Title: S100A13 (S100 calcium binding protein A13), Equus caballus

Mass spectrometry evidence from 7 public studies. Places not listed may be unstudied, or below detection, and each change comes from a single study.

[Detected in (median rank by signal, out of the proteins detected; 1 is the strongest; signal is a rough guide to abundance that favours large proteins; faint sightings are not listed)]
endometrium | no. 67 of 2000 (1 study)
articular cartilage | no. 160 of 3000 (1 study)
superficial digital flexor tendon | no. 280 of 4600 (1 study)
deep digital flexor tendon | no. 270 of 3900 (1 study)
common digital extensor tendon | no. 390 of 3800 (1 study)
right ventricle | no. 940 of 4600 (1 study)
right atrium | no. 860 of 3900 (2 studies, 800 to 930)
dental pulp | no. 430 of 880 (1 study)
left atrium | no. 990 of 3800 (2 studies, 820 to 1200)
left ventricle | no. 1300 of 3600 (2 studies, 1200 to 1400)
myofibroblasts | no. 1400 of 3200 (1 study)

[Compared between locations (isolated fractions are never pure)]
deep digital flexor tendon vs common digital extensor tendon, in Equus caballus: 1.5-fold higher (n=19)
superficial digital flexor tendon vs common digital extensor tendon, in Equus caballus: 1.6-fold higher (n=19)